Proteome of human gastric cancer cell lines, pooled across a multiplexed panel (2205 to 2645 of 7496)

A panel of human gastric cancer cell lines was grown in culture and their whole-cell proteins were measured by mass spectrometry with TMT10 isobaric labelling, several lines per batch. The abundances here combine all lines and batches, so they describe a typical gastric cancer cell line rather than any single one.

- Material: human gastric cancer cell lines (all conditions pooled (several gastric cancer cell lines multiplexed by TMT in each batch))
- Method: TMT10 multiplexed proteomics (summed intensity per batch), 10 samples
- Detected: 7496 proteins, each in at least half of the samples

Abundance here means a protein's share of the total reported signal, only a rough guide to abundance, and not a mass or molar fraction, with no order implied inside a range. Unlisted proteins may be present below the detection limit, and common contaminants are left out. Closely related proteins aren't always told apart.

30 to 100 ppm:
AAAS (Aladin); AATF (Protein AATF); ABCB7 (Iron-sulfur clusters transporter ABCB7, mitochondrial); ABCF3 (ATP-binding cassette sub-family F member 3); ABHD12 (Lysophosphatidylserine lipase ABHD12); ABHD14B (Putative protein-lysine deacylase ABHD14B); ABLIM1 (Actin-binding LIM protein 1); ACADS (Short-chain specific acyl-CoA dehydrogenase, mitochondrial); ACOT13 (Acyl-coenzyme A thioesterase 13); ACSS2 (Acetyl-coenzyme A synthetase, cytoplasmic).
ADGRE5 (Adhesion G protein-coupled receptor E5); ADH1C (Alcohol dehydrogenase 1C); ADSL (Adenylosuccinate lyase); AHCYL2 (Adenosylhomocysteinase 3); AKAP12 (A-kinase anchor protein 12); ALDH16A1 (Aldehyde dehydrogenase family 16 member A1); ALG1 (Chitobiosyldiphosphodolichol beta-mannosyltransferase); ALG5 (Dolichyl-phosphate beta-glucosyltransferase); AMPD2 (AMP deaminase 2); ANAPC7 (Anaphase-promoting complex subunit 7).
ANK3 (Ankyrin-3); ANXA13 (Annexin A13); AP1M1 (AP-1 complex subunit mu-1); APOE (Apolipoprotein E); ARF5 (ADP-ribosylation factor 5); ARFGAP2 (ADP-ribosylation factor GTPase-activating protein 2); ARFGEF1 (Brefeldin A-inhibited guanine nucleotide-exchange protein 1); ARHGEF2 (Rho guanine nucleotide exchange factor 2); ASCC3 (Activating signal cointegrator 1 complex subunit 3); ATAD2 (ATPase family AAA domain-containing protein 2).
ATOX1 (Copper transport protein ATOX1); ATP2C1 (Calcium-transporting ATPase type 2C member 1); ATP5MF (ATP synthase F(0) complex subunit f, mitochondrial); ATP6AP1 (V-type proton ATPase subunit S1); ATP6V0C (V-type proton ATPase 16 kDa proteolipid subunit c); BAX (Apoptosis regulator BAX); BCCIP (BRCA2 and CDKN1A-interacting protein); BLVRA (Biliverdin reductase A); BRCA2 (Breast cancer type 2 susceptibility protein); BRI3BP (BRI3-binding protein).
BROX (BRO1 domain-containing protein BROX); CDC42BPB (Serine/threonine-protein kinase MRCK beta); CDK2AP1/CDK2AP2 (Cyclin-dependent kinase 2-associated protein 1); CDKN2AIP (CDKN2A-interacting protein); CES2 (Cocaine esterase); CIT (Citron Rho-interacting kinase); CLDN6 (Claudin-6); CLIC3 (Chloride intracellular channel protein 3); COA7 (Cytochrome c oxidase assembly factor 7); COPS5 (COP9 signalosome complex subunit 5).
COPS6 (COP9 signalosome complex subunit 6); COX6A1 (Cytochrome c oxidase subunit 6A1, mitochondrial); COX7A2L (Cytochrome c oxidase subunit 7A2-like, mitochondrial); CPS1 (Carbamoyl-phosphate synthase [ammonia], mitochondrial); CPSF2 (Cleavage and polyadenylation specificity factor subunit 2); CRABP2 (Cellular retinoic acid-binding protein 2); CRYBG1 (Beta/gamma crystallin domain-containing protein 1); CTBP1 (C-terminal-binding protein 1); CUX1 (Homeobox protein cut-like 1); CXCL16 (C-X-C motif chemokine 16).
CZIB (CXXC motif containing zinc binding protein); DCUN1D1 (DCN1-like protein 1); DDRGK1 (DDRGK domain-containing protein 1); DHFR (Dihydrofolate reductase); DHX8 (ATP-dependent RNA helicase DHX8); DNAJC10 (DnaJ homolog subfamily C member 10); DNAJC2 (DnaJ homolog subfamily C member 2); DOCK7 (Dedicator of cytokinesis protein 7); DPF2 (Zinc finger protein ubi-d4); DPY30 (Protein dpy-30 homolog).
DSC2 (Desmocollin-2); ECE1 (Endothelin-converting enzyme 1); ECHDC1 (Ethylmalonyl-CoA decarboxylase); EHHADH (Peroxisomal bifunctional enzyme); EIF2B4 (Translation initiation factor eIF2B subunit delta); ELAC2 (Zinc phosphodiesterase ELAC protein 2); EMC8 (ER membrane protein complex subunit 8); EMG1 (Ribosomal RNA small subunit methyltransferase NEP1); ENDOD1 (Endonuclease domain-containing 1 protein); EPB41 (Protein 4.1).
EPN1 (Epsin-1); EPS15L1 (Epidermal growth factor receptor substrate 15-like 1); ERAL1 (GTPase Era, mitochondrial); ERBIN (Erbin); ERG28 (Ergosterol biosynthetic protein 28 homolog); ESF1 (ESF1 homolog); EXOSC3 (Exosome complex component RRP40); EXOSC7 (Exosome complex component RRP42); FANCI (Fanconi anemia group I protein); FBP1 (Fructose-1,6-bisphosphatase 1).
FKBP5 (Peptidyl-prolyl cis-trans isomerase FKBP5); FNDC3B (Fibronectin type III domain-containing protein 3B); FOXK1 (Forkhead box protein K1); FTH1 (Ferritin heavy chain); FXR2 (RNA-binding protein FXR2); GAA (Lysosomal alpha-glucosidase); GADD45GIP1 (Large ribosomal subunit protein mL64); GAK (Cyclin-G-associated kinase); GALK2 (N-acetylgalactosamine kinase); GAPVD1 (GTPase-activating protein and VPS9 domain-containing protein 1).
GATM (Glycine amidinotransferase, mitochondrial); GCLM (Glutamate--cysteine ligase regulatory subunit); GLRX5 (Glutaredoxin-related protein 5, mitochondrial); GLYR1 (Cytokine-like nuclear factor N-PAC); GMFB (Glia maturation factor beta); GNA11 (Guanine nucleotide-binding protein subunit alpha-11); GNL1 (Guanine nucleotide-binding protein-like 1); GNPAT (Dihydroxyacetone phosphate acyltransferase); GOLPH3 (Golgi phosphoprotein 3); GOSR1 (Golgi SNAP receptor complex member 1).
GPX1 (Glutathione peroxidase 1); GTF3C4 (General transcription factor 3C polypeptide 4); GUSB (Beta-glucuronidase); H6PD (GDH/6PGL endoplasmic bifunctional protein); HACD2 (Very-long-chain (3R)-3-hydroxyacyl-CoA dehydratase 2); HDHD3 (Haloacid dehalogenase-like hydrolase domain-containing protein 3); HEBP1 (Heme-binding protein 1); HEBP2 (Heme-binding protein 2); HKDC1 (Hexokinase HKDC1); HMBS (Porphobilinogen deaminase).
HMGA2 (High mobility group protein HMGI-C); HMGCS2 (Hydroxymethylglutaryl-CoA synthase, mitochondrial); HSPG2 (Basement membrane-specific heparan sulfate proteoglycan core protein); IDI1 (Isopentenyl-diphosphate Delta-isomerase 1); IFI16 (Gamma-interferon-inducible protein 16); IMPA1 (Inositol monophosphatase 1); INTS1 (Integrator complex subunit 1); INTS3 (Integrator complex subunit 3); ISYNA1 (Inositol-3-phosphate synthase 1); ITPRID2 (Protein ITPRID2).
IWS1 (Protein IWS1 homolog); KGD4 (Alpha-ketoglutarate dehydrogenase component 4); KRI1 (Protein KRI1 homolog); L2HGDH (L-2-hydroxyglutarate dehydrogenase, mitochondrial); LAMTOR1 (Ragulator complex protein LAMTOR1); LAMTOR5 (Ragulator complex protein LAMTOR5); LCLAT1 (Lysocardiolipin acyltransferase 1); LIMS1 (LIM and senescent cell antigen-like-containing domain protein 1); LNPK (Endoplasmic reticulum junction formation protein lunapark); LPCAT1 (Lysophosphatidylcholine acyltransferase 1).
LPP (Lipoma-preferred partner); LSM14B (Protein LSM14 homolog B); LUZP1 (Leucine zipper protein 1); LZIC (Protein LZIC); MAL2 (Protein MAL2); MAN2B1 (Lysosomal alpha-mannosidase); MAP1S (Microtubule-associated protein 1S); MAP7 (Ensconsin); MARK2 (Serine/threonine-protein kinase MARK2); MCMBP (Mini-chromosome maintenance complex-binding protein).
MEPCE (7SK snRNA methylphosphate capping enzyme); METAP2 (Methionine aminopeptidase 2); MFAP1 (Microfibrillar-associated protein 1); MFF (Mitochondrial fission factor); MMS19 (MMS19 nucleotide excision repair protein homolog); MRPL13 (Large ribosomal subunit protein uL13m); MRPL17 (Large ribosomal subunit protein bL17m); MRPL20 (Large ribosomal subunit protein bL20m); MRPL21 (Large ribosomal subunit protein bL21m); MRPL22 (Large ribosomal subunit protein uL22m).
MRPL24 (Large ribosomal subunit protein uL24m); MRPL30 (Large ribosomal subunit protein uL30m); MRPL47 (Large ribosomal subunit protein uL29m); MRPL58 (Large ribosomal subunit protein mL62); MRPS10 (Small ribosomal subunit protein uS10m); MRPS12 (Small ribosomal subunit protein uS12m); MRPS17 (Small ribosomal subunit protein uS17m); MRPS18A (Large ribosomal subunit protein mL66); MRPS25 (Small ribosomal subunit protein mS25); MSI2 (RNA-binding protein Musashi homolog 2).
MT-ATP8 (ATP synthase F(0) complex subunit 8); MUC2 (Mucin-2); MYADM (Myeloid-associated differentiation marker); MYG1 (MYG1 exonuclease); MYO1E (Unconventional myosin-Ie); NAA50 (N-alpha-acetyltransferase 50); NADK2 (NAD kinase 2, mitochondrial); NBN (Nibrin); NCOA5 (Nuclear receptor coactivator 5); NDUFA12 (NADH dehydrogenase [ubiquinone] 1 alpha subcomplex subunit 12).
NDUFA13 (NADH dehydrogenase [ubiquinone] 1 alpha subcomplex subunit 13); NDUFB6 (NADH dehydrogenase [ubiquinone] 1 beta subcomplex subunit 6); NDUFS4 (NADH dehydrogenase [ubiquinone] iron-sulfur protein 4, mitochondrial); NDUFS7 (NADH dehydrogenase [ubiquinone] iron-sulfur protein 7, mitochondrial); NELFE (Negative elongation factor E); NENF (Neudesin); NFS1 (Cysteine desulfurase); NFU1 (NFU1 iron-sulfur cluster scaffold homolog, mitochondrial); NGDN (Neuroguidin); NHLRC2 (NHL repeat-containing protein 2).
NHSL3 (NHS-like protein 3); NIP7 (60S ribosome subunit biogenesis protein NIP7 homolog); NOA1 (Nitric oxide-associated protein 1); NOB1 (RNA-binding protein NOB1); NOL10 (Nucleolar protein 10); NOP53 (Ribosome biogenesis protein NOP53); NOSIP (Nitric oxide synthase-interacting protein); NPTN (Neuroplastin); NSA2 (Ribosome biogenesis protein NSA2 homolog); NUMB (Protein numb homolog).
NUP85 (Nuclear pore complex protein Nup85); NUSAP1 (Nucleolar and spindle-associated protein 1); OAS3 (2'-5'-oligoadenylate synthase 3); OS9 (Protein OS-9); OSBPL3 (Oxysterol-binding protein-related protein 3); OSBPL8 (Oxysterol-binding protein-related protein 8); P4HA2 (Prolyl 4-hydroxylase subunit alpha-2); PAK1IP1 (p21-activated protein kinase-interacting protein 1); PALM2AKAP2 (PALM2-AKAP2 fusion protein); PALS2 (Protein PALS2).
PAPSS1 (Bifunctional 3'-phosphoadenosine 5'-phosphosulfate synthase 1); PBDC1 (Protein PBDC1); PCYT1A (Choline-phosphate cytidylyltransferase A); PDE12 (2',5'-phosphodiesterase 12); PEX11B (Peroxisomal membrane protein 11B); PEX14 (Peroxisomal membrane protein PEX14); PFDN1 (Prefoldin subunit 1); PFN2 (Profilin-2); PIGS (GPI-anchor transamidase component PIGS); PIN1 (Peptidyl-prolyl cis-trans isomerase NIMA-interacting 1).
PLD3 (5'-3' exonuclease PLD3); PNMA5 (Paraneoplastic antigen-like protein 5); POGZ (Pogo transposable element with ZNF domain); POLR2C (DNA-directed RNA polymerase II subunit RPB3); PPAT (Amidophosphoribosyltransferase); PPP1R10 (Serine/threonine-protein phosphatase 1 regulatory subunit 10); PPP1R8 (Nuclear inhibitor of protein phosphatase 1); PPP6C (Serine/threonine-protein phosphatase 6 catalytic subunit); PREB (Guanine nucleotide-exchange factor SEC12); PRKAA1 (5'-AMP-activated protein kinase catalytic subunit alpha-1).
PRKACA (cAMP-dependent protein kinase catalytic subunit alpha); PRKRA (Interferon-inducible double-stranded RNA-dependent protein kinase activator A); PRPS2 (Ribose-phosphate pyrophosphokinase 2); PSMD10 (26S proteasome non-ATPase regulatory subunit 10); PTBP3 (Polypyrimidine tract-binding protein 3); PTGR1 (Prostaglandin reductase 1); PTRH2 (Peptidyl-tRNA hydrolase 2, mitochondrial); PUM1 (Pumilio homolog 1); PWP1 (Periodic tryptophan protein 1 homolog); PYM1 (Partner of Y14 and mago).
RAB3GAP2 (Rab3 GTPase-activating protein non-catalytic subunit); RACGAP1 (Rac GTPase-activating protein 1); RB1 (Retinoblastoma-associated protein); RBM27 (RNA-binding protein 27); RBM34 (RNA-binding protein 34); RETSAT (All-trans-retinol 13,14-reductase); REXO4 (RNA exonuclease 4); RFC3 (Replication factor C subunit 3); RHOG (Rho-related GTP-binding protein RhoG); RHOT2 (Mitochondrial Rho GTPase 2).
RMDN1 (Regulator of microtubule dynamics protein 1); RMDN3 (Regulator of microtubule dynamics protein 3); RNF20 (E3 ubiquitin-protein ligase BRE1A); RNF213 (E3 ubiquitin-protein ligase RNF213); ROCK1 (Rho-associated protein kinase 1); RPL7L1 (Ribosomal protein uL30-like); RPP30 (Ribonuclease P protein subunit p30); RPRD2 (Regulation of nuclear pre-mRNA domain-containing protein 2); RPS6KA1 (Ribosomal protein S6 kinase alpha-1); RRP15 (RRP15-like protein).
RSF1 (Remodeling and spacing factor 1); RSU1 (Ras suppressor protein 1); RTF1 (RNA polymerase-associated protein RTF1 homolog); SCAF11 (Protein SCAF11); SCAMP1 (Secretory carrier-associated membrane protein 1); SCAMP4 (Secretory carrier-associated membrane protein 4); SCO1 (Protein SCO1 homolog, mitochondrial); SCRN1 (Secernin-1); SDAD1 (Protein SDA1 homolog); SDC4 (Syndecan-4).
SEL1L (Protein sel-1 homolog 1); SELENBP1 (Methanethiol oxidase); SF3B4 (Splicing factor 3B subunit 4); SH3GLB2 (Endophilin-B2); SKIC8 (Superkiller complex protein 8); SLC25A4 (ADP/ATP translocase 1); SLC2A3/SLC2A14 (Solute carrier family 2, facilitated glucose transporter member 3); SLC38A2 (Sodium-coupled neutral amino acid symporter 2); SLC39A11 (Zinc transporter ZIP11); SLC4A2 (Anion exchange protein 2).
SMNDC1 (Survival of motor neuron-related-splicing factor 30); SMPD4 (Sphingomyelin phosphodiesterase 4); SNX9 (Sorting nexin-9); SQLE (Squalene monooxygenase); SRC (Proto-oncogene tyrosine-protein kinase Src); SRPK2 (SRSF protein kinase 2); STARD10 (START domain-containing protein 10); STK38L (Serine/threonine-protein kinase 38-like); STRN (Striatin); STUB1 (E3 ubiquitin-protein ligase CHIP).
STX12 (Syntaxin-12); STX5 (Syntaxin-5); SUN2 (SUN domain-containing protein 2); SUPV3L1 (ATP-dependent RNA helicase SUPV3L1, mitochondrial); SYNE1 (Nesprin-1); TAP1 (Antigen peptide transporter 1); TAPBP (Tapasin); TARS2 (Threonine--tRNA ligase, mitochondrial); TATDN1 (Deoxyribonuclease TATDN1); THOC5 (THO complex subunit 5).
THOC6 (THO complex subunit 6); TIAL1 (Nucleolysin TIAR); TIMM8B (Mitochondrial import inner membrane translocase subunit Tim8 B); TMEM205 (Transmembrane protein 205); TOMM20 (Mitochondrial import receptor subunit TOM20 homolog); TOMM7 (Mitochondrial import receptor subunit TOM7 homolog); TRIM33 (E3 ubiquitin-protein ligase TRIM33); TRIP13 (Pachytene checkpoint protein 2 homolog); TRMT6 (tRNA (adenine(58)-N(1))-methyltransferase non-catalytic subunit TRM6); TRRAP (Transformation/transcription domain-associated protein).
TSNAX (Translin-associated protein X); TUBB6 (Tubulin beta-6 chain); TWF2 (Twinfilin-2); TXN2 (Thioredoxin, mitochondrial); UACA (Uveal autoantigen with coiled-coil domains and ankyrin repeats); UBA5 (Ubiquitin-like modifier-activating enzyme 5); UBAP2 (Ubiquitin-associated protein 2); UBE2V2 (Ubiquitin-conjugating enzyme E2 variant 2); UBE3C (Ubiquitin-protein ligase E3C); UCHL3 (Ubiquitin carboxyl-terminal hydrolase isozyme L3).
UTP3 (Something about silencing protein 10); UTP6 (U3 small nucleolar RNA-associated protein 6 homolog); VPS52 (Vacuolar protein sorting-associated protein 52 homolog); WDR46 (WD repeat-containing protein 46); WDR74 (WD repeat-containing protein 74); WDR75 (WD repeat-containing protein 75); WTAP (Pre-mRNA-splicing regulator WTAP); YAP1 (Transcriptional coactivator YAP1); YTHDC1 (YTH domain-containing protein 1); YTHDF3 (YTH domain-containing family protein 3).
ZC3H4 (Zinc finger CCCH domain-containing protein 4); ZMYND8 (MYND-type zinc finger-containing chromatin reader ZMYND8); ZNF687 (Zinc finger protein 687); ZNRD2 (Protein ZNRD2); ZPR1 (Zinc finger protein ZPR1).

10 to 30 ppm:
AARS2 (Alanine--tRNA ligase, mitochondrial); ACAP2 (Arf-GAP with coiled-coil, ANK repeat and PH domain-containing protein 2); AFG1L (AFG1-like ATPase); AKAP8L (A-kinase anchor protein 8-like); AKAP9 (A-kinase anchor protein 9); APOO (MICOS complex subunit MIC26); ARFIP1 (Arfaptin-1); ARL6IP1 (ADP-ribosylation factor-like protein 6-interacting protein 1); ATP6V0A1 (V-type proton ATPase 116 kDa subunit a 1); BCKDHA (2-oxoisovalerate dehydrogenase subunit alpha, mitochondrial); BHMT (Betaine--homocysteine S-methyltransferase 1); BUD23 (18S rRNA (guanine-N(7))-methyltransferase); C19orf53 (Leydig cell tumor 10 kDa protein homolog); C8orf82 (UPF0598 protein C8orf82); CARS2 (Probable cysteine--tRNA ligase, mitochondrial); CDC42BPA (Serine/threonine-protein kinase MRCK alpha); CDCP1 (CUB domain-containing protein 1); CEACAM5 (Cell adhesion molecule CEACAM5); CHMP1B (Charged multivesicular body protein 1b); CHMP2B (Charged multivesicular body protein 2b); CHMP4A (Charged multivesicular body protein 4a); CLDN4 (Claudin-4); CNPY3 (Protein canopy homolog 3); COL12A1 (Collagen alpha-1(XII) chain); COL3A1 (Collagen alpha-1(III) chain); CPVL (Probable serine carboxypeptidase CPVL); CRTAP (Cartilage-associated protein); CSK (Tyrosine-protein kinase CSK); CUL5 (Cullin-5).
CUTA (Protein CutA); CYP2S1 (Cytochrome P450 2S1); DBR1 (Lariat debranching enzyme); DDI2 (Protein DDI1 homolog 2); DDX41 (Probable ATP-dependent RNA helicase DDX41); DERA (Deoxyribose-phosphate aldolase); DERL1 (Derlin-1); DHX37 (Probable ATP-dependent RNA helicase DHX37); DNPH1 (5-hydroxymethyl-dUMP N-hydrolase); DYNLRB1 (Dynein light chain roadblock-type 1); EARS2 (Nondiscriminating glutamyl-tRNA synthetase EARS2, mitochondrial); EIF2B5 (Translation initiation factor eIF2B subunit epsilon); EMC7 (Endoplasmic reticulum membrane protein complex subunit 7); ENAH (Protein enabled homolog); EXOSC9 (Exosome complex component RRP45); HMGN4 (High mobility group nucleosome-binding domain-containing protein 4); HSD17B2 (17-beta-hydroxysteroid dehydrogenase type 2); HSPA14 (Heat shock 70 kDa protein 14); ILK (Scaffold protein ILK); KPNA1 (Importin subunit alpha-5); LACTB (Serine beta-lactamase-like protein LACTB, mitochondrial); LAMA5 (Laminin subunit alpha-5); LARP4 (La-related protein 4); LARP7 (La-related protein 7); LARS2 (Leucine--tRNA ligase, mitochondrial); LGMN (Legumain); LRATD2 (Protein LRATD2); LSM12 (Protein LSM12); MAN2A1 (Alpha-mannosidase 2).
MBD3 (Methyl-CpG-binding domain protein 3); MRPL23 (Large ribosomal subunit protein uL23m); MRPS16 (Small ribosomal subunit protein bS16m); NCAPH (Condensin complex subunit 2); NDUFA3 (NADH dehydrogenase [ubiquinone] 1 alpha subcomplex subunit 3); NDUFB9 (NADH dehydrogenase [ubiquinone] 1 beta subcomplex subunit 9); NEDD8 (Ubiquitin-like protein NEDD8); NES (Nestin); PAPOLA (Poly(A) polymerase alpha); PCCB (Propionyl-CoA carboxylase beta chain, mitochondrial); PDPR (Pyruvate dehydrogenase phosphatase regulatory subunit, mitochondrial); PHF6 (PHD finger protein 6); PIP4K2C (Phosphatidylinositol 5-phosphate 4-kinase type-2 gamma); PIR (Pirin); PLBD1 (Phospholipase B-like 1); PPP6R2 (Serine/threonine-protein phosphatase 6 regulatory subunit 2); PPP6R3 (Serine/threonine-protein phosphatase 6 regulatory subunit 3); PRCC (Proline-rich protein PRCC); PRXL2A (Peroxiredoxin-like 2A); PTGFRN (Prostaglandin F2 receptor negative regulator); QNG1 (Queuosine 5'-phosphate N-glycosylase/hydrolase); RAB25 (Ras-related protein Rab-25); RALGAPA1 (Ral GTPase-activating protein subunit alpha-1); RBM42 (RNA-binding protein 42); RDH13 (Retinol dehydrogenase 13); REXO2 (Oligoribonuclease, mitochondrial); RNF114 (E3 ubiquitin-protein ligase RNF114); RUFY1 (RUN and FYVE domain-containing protein 1); SCPEP1 (Retinoid-inducible serine carboxypeptidase).
SDF2L1 (Stromal cell-derived factor 2-like protein 1); SEH1L (Nucleoporin SEH1); SLC39A14 (Metal cation symporter ZIP14); SNX27 (Sorting nexin-27); SOAT1 (Sterol O-acyltransferase 1); SP8 (Transcription factor Sp8); SUGP2 (SURP and G-patch domain-containing protein 2); SULT1A4/SULT1A3 (Sulfotransferase 1A4); TMA7 (Translation machinery-associated protein 7); TMEM30A (Cell cycle control protein 50A); TMEM87A (Transmembrane protein 87A); TRMT112 (Multifunctional methyltransferase subunit TRM112-like protein); TUBGCP3 (Gamma-tubulin complex component 3); UFC1 (Ubiquitin-fold modifier-conjugating enzyme 1); VAMP7 (Vesicle-associated membrane protein 7); VKORC1L1 (Vitamin K epoxide reductase complex subunit 1-like protein 1); WASHC5 (WASH complex subunit 5); WRNIP1 (ATPase WRNIP1); ZFPL1 (Zinc finger protein-like 1).